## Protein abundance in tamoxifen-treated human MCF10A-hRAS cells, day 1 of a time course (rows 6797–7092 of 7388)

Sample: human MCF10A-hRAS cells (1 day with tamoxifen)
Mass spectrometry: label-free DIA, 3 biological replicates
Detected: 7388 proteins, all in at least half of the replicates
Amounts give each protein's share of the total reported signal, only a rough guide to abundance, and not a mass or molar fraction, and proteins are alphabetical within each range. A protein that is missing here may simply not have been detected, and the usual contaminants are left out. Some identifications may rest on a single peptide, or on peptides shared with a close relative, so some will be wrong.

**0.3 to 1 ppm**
gene_name	protein_name
ABHD17C	Alpha/beta hydrolase domain-containing protein 17C
ACOT2	Acyl-coenzyme A thioesterase 2, mitochondrial
AFG1L	AFG1-like ATPase
AHDC1	Transcription factor Gibbin
AMMECR1	Nuclear protein AMMECR1
AP1AR	AP-1 complex-associated regulatory protein
ARHGAP8	Rho GTPase-activating protein 8
ARID4A	AT-rich interactive domain-containing protein 4A
ARL14EP	ARL14 effector protein
ASXL2	Putative Polycomb group protein ASXL2
ATP11B	Phospholipid-transporting ATPase IF
ATP7A	Copper-transporting ATPase 1
BANP	Protein BANP
BNC1	Zinc finger protein basonuclin-1
BRMS1L	Breast cancer metastasis-suppressor 1-like protein
BRWD1	Bromodomain and WD repeat-containing protein 1
C11orf52	Uncharacterized protein C11orf52
CCDC61	Centrosomal protein CCDC61
CD99L2	CD99 antigen-like protein 2
CDAN1	Codanin-1
CDYL2	Chromodomain Y-like protein 2
CENPE	Centromere-associated protein E
CLIP4	CAP-Gly domain-containing linker protein 4
CRELD1	Protein disulfide isomerase CRELD1
CUEDC2	CUE domain-containing protein 2
CYSTM1	Cysteine-rich and transmembrane domain-containing protein 1
DGCR8	Microprocessor complex subunit DGCR8
DHRS3	Short-chain dehydrogenase/reductase 3
DPAGT1	UDP-N-acetylglucosamine--dolichyl-phosphate N-acetylglucosaminephosphotransferase
DSCC1	Sister chromatid cohesion protein DCC1
DSN1	Kinetochore-associated protein DSN1 homolog
FAM20C	Extracellular serine/threonine protein kinase FAM20C
FAM210B	Protein FAM210B, mitochondrial
FAM89B	Leucine repeat adapter protein 25
FBLN1	Fibulin-1
FKBP10	Peptidyl-prolyl cis-trans isomerase FKBP10
FOXP4	Forkhead box protein P4
FUT11	GDP-fucose protein O-fucosyltransferase 4
GALNT10	Polypeptide N-acetylgalactosaminyltransferase 10
GATAD1	GATA zinc finger domain-containing protein 1
GDPGP1	GDP-D-glucose phosphorylase 1
GPC6	Glypican-6
GREB1	Protein GREB1
HERPUD2	Homocysteine-responsive endoplasmic reticulum-resident ubiquitin-like domain member 2 protein
HIVEP2	Transcription factor HIVEP2
IFIH1	Interferon-induced helicase C domain-containing protein 1
INSR	Insulin receptor
IQSEC1	IQ motif and SEC7 domain-containing protein 1
ITGB7	Integrin beta-7
KBTBD6	Kelch repeat and BTB domain-containing protein 6
KDF1	Keratinocyte differentiation factor 1
KHNYN	Protein KHNYN
KLHDC10	Kelch domain-containing protein 10
LPL	Lipoprotein lipase
LRRC20	Leucine-rich repeat-containing protein 20
MAP4K4	Mitogen-activated protein kinase kinase kinase kinase 4
MB21D2	Nucleotidyltransferase MB21D2
MFSD1	Lysosomal dipeptide transporter MFSD1
MRS2	Magnesium transporter MRS2 homolog, mitochondrial
MTFMT	Methionyl-tRNA formyltransferase, mitochondrial
NDRG2	Protein NDRG2
PACC1	Proton-activated chloride channel
PCDH19	Protocadherin-19
PCNT	Pericentrin
PDCD7	Programmed cell death protein 7
PI4K2B	Phosphatidylinositol 4-kinase type 2-beta
PLEKHF1	Pleckstrin homology domain-containing family F member 1
PLK1	Serine/threonine-protein kinase PLK1
PRKD1	Serine/threonine-protein kinase D1
PRR14	Proline-rich protein 14
PTPRJ	Receptor-type tyrosine-protein phosphatase eta
PYROXD2	Pyridine nucleotide-disulfide oxidoreductase domain-containing protein 2
RAB19	Ras-related protein Rab-19
RAB3IP	Rab-3A-interacting protein
RAP1GAP	Rap1 GTPase-activating protein 1
RASA2	Ras GTPase-activating protein 2
RASEF	Ras and EF-hand domain-containing protein
RC3H1	Roquin-1
RILP	Rab-interacting lysosomal protein
RNF145	RING finger protein 145
RPP25	Ribonuclease P protein subunit p25
RPS6KC1	Ribosomal protein S6 kinase delta-1
SECISBP2L	Selenocysteine insertion sequence-binding protein 2-like
SFT2D3	Vesicle transport protein SFT2C
SLC12A6	Solute carrier family 12 member 6
SLC25A21	Mitochondrial 2-oxodicarboxylate carrier
SLC25A39	Mitochondrial glutathione transporter SLC25A39
SLC49A4	Solute carrier family 49 member 4
SMPD2	Sphingomyelin phosphodiesterase 2
SOWAHA	Ankyrin repeat domain-containing protein SOWAHA
SRD5A3	Polyprenal reductase
SYTL2	Synaptotagmin-like protein 2
TAF5L	TAF5-like RNA polymerase II p300/CBP-associated factor-associated factor 65 kDa subunit 5L
TATDN3	Deoxyribonuclease TATDN3
TM4SF1	Transmembrane 4 L6 family member 1
TMEM131	Transmembrane protein 131
TMEM35B	Transmembrane protein 35B
TRAPPC6A	Trafficking protein particle complex subunit 6A
TRIM13	E3 ubiquitin-protein ligase TRIM13
TRMT13	tRNA:m(4)X modification enzyme TRM13 homolog
TRPV4	Transient receptor potential cation channel subfamily V member 4
TSPAN4	Tetraspanin-4
TYW3	tRNA wybutosine-synthesizing protein 3 homolog
UNC13B	Protein unc-13 homolog B
USP30	Ubiquitin carboxyl-terminal hydrolase 30
VDR	Vitamin D3 receptor
VSNL1	Visinin-like protein 1
YBX2	Y-box-binding protein 2
ZMIZ2	Zinc finger MIZ domain-containing protein 2

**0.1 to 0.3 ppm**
gene_name	protein
ABHD6	Monoacylglycerol lipase ABHD6
ADAMTS19	A disintegrin and metalloproteinase with thrombospondin motifs 19
ADCY3	Adenylate cyclase type 3
ADCY6	Adenylate cyclase type 6
ADSS1	Adenylosuccinate synthetase isozyme 1
ANKRD11	Ankyrin repeat domain-containing protein 11
ANKRD2	Ankyrin repeat domain-containing protein 2
ANKRD29	Ankyrin repeat domain-containing protein 29
ANKRD40	Ankyrin repeat domain-containing protein 40
ANTXR1	Anthrax toxin receptor 1
APH1A	Gamma-secretase subunit APH-1A
APH1B	Gamma-secretase subunit APH-1B
ARHGEF28	Rho guanine nucleotide exchange factor 28
ASB1	Ankyrin repeat and SOCS box protein 1
ASB9	Ankyrin repeat and SOCS box protein 9
ASNSD1	Asparagine synthetase domain-containing protein 1
ATP5MF	ATP synthase F(0) complex subunit f, mitochondrial
ATP6V0A4	V-type proton ATPase 116 kDa subunit a 4
ATXN1L	Ataxin-1-like
AURKA	Aurora kinase A
B3GLCT	Beta-1,3-glucosyltransferase
BBS2	BBSome complex member BBS2
BRMS1	Breast cancer metastasis-suppressor 1
BRPF1	Peregrin
C19orf12	Protein C19orf12
C9orf40	Uncharacterized protein C9orf40
CAMK1D	Calcium/calmodulin-dependent protein kinase type 1D
CASTOR2	Cytosolic arginine sensor for mTORC1 subunit 2
CENPK	Centromere protein K
CEP85	Centrosomal protein of 85 kDa
CETN3	Centrin-3
CISD3	CDGSH iron-sulfur domain-containing protein 3, mitochondrial
CLCA2	Calcium-activated chloride channel regulator 2
CLYBL	Citramalyl-CoA lyase, mitochondrial
CNST	Consortin
CTBS	Di-N-acetylchitobiase
CYP1B1	Cytochrome P450 1B1
DBNDD1	Dysbindin domain-containing protein 1
DCP2	m7GpppN-mRNA hydrolase
DGLUCY	D-glutamate cyclase, mitochondrial
DKK1/DKK2	Dickkopf-related protein 1
EDEM2	ER degradation-enhancing alpha-mannosidase-like protein 2
EIF5A2	Eukaryotic translation initiation factor 5A-2
ELL2	RNA polymerase II elongation factor ELL2
EML1	Echinoderm microtubule-associated protein-like 1
ENTR1	Endosome-associated-trafficking regulator 1
ERCC8	DNA excision repair protein ERCC-8
FADS1	Acyl-CoA (8-3)-desaturase
FAM53C	Protein FAM53C
FAM83D	Protein FAM83D
FHOD3	FH1/FH2 domain-containing protein 3
FKBP7	Peptidyl-prolyl cis-trans isomerase FKBP7
FOXRED2	FAD-dependent oxidoreductase domain-containing protein 2
GABPB1	GA-binding protein subunit beta-1
GAREM1	GRB2-associated and regulator of MAPK protein 1
GLUL	Glutamine synthetase
GNA14	Guanine nucleotide-binding protein subunit alpha-14
GNB2	Guanine nucleotide-binding protein G(I)/G(S)/G(T) subunit beta-2
GNPTAB	N-acetylglucosamine-1-phosphotransferase subunits alpha/beta
GPATCH2	G patch domain-containing protein 2
GPRIN1	G protein-regulated inducer of neurite outgrowth 1
GSTT2	Glutathione transferase
GTPBP8	GTP-binding protein 8
HAUS7	HAUS augmin-like complex subunit 7
HCFC2	Host cell factor 2
HMBOX1	Homeobox-containing protein 1
IBTK	Inhibitor of Bruton tyrosine kinase
IDNK	Probable gluconokinase
IFT56	Intraflagellar transport protein 56
IFT81	Intraflagellar transport protein 81 homolog
IGLL1	Immunoglobulin lambda-like polypeptide 1
JMJD1C	Probable JmjC domain-containing histone demethylation protein 2C
KDM3A	Lysine-specific demethylase 3A
KHDRBS3	KH domain-containing, RNA-binding, signal transduction-associated protein 3
KIF13A	Kinesin-like protein KIF13A
KIF15	Kinesin-like protein KIF15
KIF16B	Kinesin-like protein KIF16B
KLHDC3	Kelch domain-containing protein 3
KLK5	Kallikrein-5
LITAF	Lipopolysaccharide-induced tumor necrosis factor-alpha factor
LMTK2	Serine/threonine-protein kinase LMTK2
LNX2	Ligand of Numb protein X 2
LOXL2	Lysyl oxidase homolog 2
LPAR2	Lysophosphatidic acid receptor 2
LRIF1	Ligand-dependent nuclear receptor-interacting factor 1
LTBP1	Latent-transforming growth factor beta-binding protein 1
LYSMD1	LysM and putative peptidoglycan-binding domain-containing protein 1
MAP4K2	Mitogen-activated protein kinase kinase kinase kinase 2
MAPKBP1	Mitogen-activated protein kinase-binding protein 1
MBTPS1	Membrane-bound transcription factor site-1 protease
MNT	Max-binding protein MNT
MROH2A	Maestro heat-like repeat-containing protein family member 2A
MSRB3	Peptide-methionine (R)-S-oxide reductase
MT-ATP8	ATP synthase F(0) complex subunit 8
MT-CO3	Cytochrome c oxidase subunit 3
MXRA7	Matrix-remodeling-associated protein 7
MYO9A	Unconventional myosin-IXa
NFIX	Nuclear factor 1 X-type
NME6	Nucleoside diphosphate kinase 6
NSRP1	Nuclear speckle splicing regulatory protein 1
NUF2	Kinetochore protein Nuf2
ORC1	Origin recognition complex subunit 1
ORMDL3	ORM1-like protein 3
PCDHB3	Protocadherin beta-3
PCMTD1	Protein-L-isoaspartate O-methyltransferase domain-containing protein 1
PCMTD2	Protein-L-isoaspartate O-methyltransferase domain-containing protein 2
PEX13	Peroxisomal membrane protein PEX13
PEX26	Peroxisome assembly protein 26
PIAS2	E3 SUMO-protein ligase PIAS2
PIAS3	E3 SUMO-protein ligase PIAS3
PIGM	GPI alpha-1,4-mannosyltransferase I, catalytic subunit
PIGX	GPI alpha-1,4-mannosyltransferase I, stabilizing subunit
PNMA3	Paraneoplastic antigen Ma3
PRKAB2	5'-AMP-activated protein kinase subunit beta-2
PROS1	Vitamin K-dependent protein S
RAB31	Ras-related protein Rab-31
RAD17	Cell cycle checkpoint protein RAD17
RMDN2	Regulator of microtubule dynamics protein 2
RNPC3	RNA-binding region-containing protein 3
RPAP2	Putative RNA polymerase II subunit B1 CTD phosphatase RPAP2
RWDD2B	RWD domain-containing protein 2B
RXYLT1	Ribitol-5-phosphate xylosyltransferase 1
SAP30	Histone deacetylase complex subunit SAP30
SDC2	Syndecan-2
SELENOM	Selenoprotein M
SFR1	Swi5-dependent recombination DNA repair protein 1 homolog
SGF29	SAGA-associated factor 29
SHANK3	SH3 and multiple ankyrin repeat domains protein 3
SINHCAF	SIN3-HDAC complex-associated factor
SLBP	Histone RNA hairpin-binding protein
SLC29A3	Equilibrative nucleoside transporter 3
SLC35A1	CMP-sialic acid transporter
SMIM13	Small integral membrane protein 13
SMUG1	Single-strand selective monofunctional uracil DNA glycosylase
SNAP47	Synaptosomal-associated protein 47
SNAPC1	snRNA-activating protein complex subunit 1
SNCA	Alpha-synuclein
SNRNP35	U11/U12 small nuclear ribonucleoprotein 35 kDa protein
SNX19	Sorting nexin-19
SPHK2	Sphingosine kinase 2
SRSF8	Serine/arginine-rich splicing factor 8
SUPT20H	Transcription factor SPT20 homolog
SUPT7L	STAGA complex 65 subunit gamma
TADA3	Transcriptional adapter 3
TAF1/TAF1L	Transcription initiation factor TFIID subunit 1
TAF3	Transcription initiation factor TFIID subunit 3
TAF9B	Transcription initiation factor TFIID subunit 9B
TBC1D1	TBC1 domain family member 1
TCF12	Transcription factor 12
TCTN1	Tectonic-1
TICAM1	TIR domain-containing adapter molecule 1
TLCD1	TLC domain-containing protein 1
TM7SF2	Delta(14)-sterol reductase TM7SF2
TMEM231	Transmembrane protein 231
TMEM62	Transmembrane protein 62
TMTC4	Protein O-mannosyl-transferase TMTC4
TNRC6A	Trinucleotide repeat-containing gene 6A protein
TONSL	Tonsoku-like protein
TPCN1	Two pore channel protein 1
TPST2	Protein-tyrosine sulfotransferase 2
TRAF3IP1	TRAF3-interacting protein 1
TRIQK	Triple QxxK/R motif-containing protein
TRPM8	Transient receptor potential cation channel subfamily M member 8
TTC12	Tetratricopeptide repeat protein 12
TTC39B	Tetratricopeptide repeat protein 39B
TTK	Dual specificity protein kinase TTK
TUT4	Terminal uridylyltransferase 4
UBE2E3	Ubiquitin-conjugating enzyme E2 E3
UBN2	Ubinuclein-2
UBXN2A	UBX domain-containing protein 2A
UNK	RING finger protein unkempt homolog
UQCC4	Ubiquinol-cytochrome c reductase complex assembly factor 4
USP43	Ubiquitin carboxyl-terminal hydrolase 43
USP6NL	USP6 N-terminal-like protein
VTCN1	V-set domain-containing T-cell activation inhibitor 1
WDR83	WD repeat domain-containing protein 83
WHR1	Winged helix repair factor 1
WWOX	WW domain-containing oxidoreductase
YAE1	Protein YAE1 homolog
ZBTB33	Transcriptional regulator Kaiso
ZDHHC17	Palmitoyltransferase ZDHHC17
ZDHHC18	Palmitoyltransferase ZDHHC18
ZFP64	Zinc finger protein 64
ZNF276	Zinc finger protein 276
ZNF280C	Zinc finger protein 280C
ZNF460	Zinc finger protein 460
ZNF703	Zinc finger protein 703